UBC core domain-containing protein (MRPL13), Felis catus [A0ABI8AF06]

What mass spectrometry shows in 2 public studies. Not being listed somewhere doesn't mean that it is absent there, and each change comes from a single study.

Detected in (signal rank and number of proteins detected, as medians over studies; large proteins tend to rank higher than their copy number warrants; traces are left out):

* brain | #630 of 1300 (1 study)
* renal cortex | #1000 of 2600 (1 study)
* renal medulla | #1500 of 2400 (1 study)